# Mrpl23, Large ribosomal subunit protein uL23m in Rattus norvegicus

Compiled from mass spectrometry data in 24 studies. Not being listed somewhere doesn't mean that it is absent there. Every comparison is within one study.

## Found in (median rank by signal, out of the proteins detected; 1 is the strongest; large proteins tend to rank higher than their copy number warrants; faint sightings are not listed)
- cultured neuronal cells — rank 2200 of 6300 (1 study)
- heart ventricle — rank 1400 of 2100 (1 study)
- INS-1 832/13 cells — rank 1700 of 3200 (1 study)
- atrial cardiomyocytes — rank 2000 of 4400 (1 study)
- kidney tubules — rank 2400 of 5900 (1 study)
- INS-1E cells — rank 3200 of 10000 (1 study)
- heart left ventricle — rank 1900 of 3300 (2 studies, 1700 to 2000)
- bone marrow mesenchymal stromal cells — rank 3000 of 7300 (1 study)
- glomerulus — rank 2800 of 6200 (1 study)
- left ventricle — rank 2600 of 5400 (1 study)
- heart — rank 2500 of 4600 (5 studies, 1600 to 4000)
- cardiomyocytes — rank 2200 of 3500 (2 studies, 2100 to 2400)
- INS-1 cells — rank 2700 of 4600 (1 study)
- right ventricle — rank 3200 of 5300 (1 study)
- spinal cord — rank 3500 of 6000 (2 studies, 2800 to 4100)
- frontal cortex — rank 3700 of 6700 (1 study)
- testis — rank 3400 of 5600 (1 study)
- right atrium — rank 3400 of 5700 (1 study)
- left atrium — rank 3500 of 5600 (1 study)
- kidney — rank 4700 of 7300 (3 studies, 2100 to 4900)

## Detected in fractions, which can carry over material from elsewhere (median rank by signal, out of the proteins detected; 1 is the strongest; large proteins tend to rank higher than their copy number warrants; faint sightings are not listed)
- INS-1E cells, membranes — rank 1700 of 9300 (1 study)

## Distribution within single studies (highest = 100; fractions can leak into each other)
- kidney 100, skeletal muscle 55, testis 48, lung 25
- fractions of INS-1E cells: membranes 100, nucleus 48, whole 43

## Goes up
- angiotumoroids of primary rat breast tumor cells co-cultured with adipose-derived microvascular fragments in low-attachment culture vs spheroids of rat adipose-derived microvascular fragments grown in low-attachment culture | angiotumoroid (tumor cells plus microvascular fragments) vs microvascular fragment spheroid | 1.6× (n=4)

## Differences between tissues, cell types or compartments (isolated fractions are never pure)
- Rattus norvegicus INS-1E cells | membrane fraction vs total lysate | 1.9× higher (n=3)
- heart tissue of rats | left atrium vs left ventricle | 2× lower (n=3)
- Rattus norvegicus | lung vs kidney | 4.1× lower (n=4)
- Rattus norvegicus | leg muscle vs kidney | 1.6× lower (n=4)
- Rattus norvegicus | testis vs kidney | 2× lower (n=4)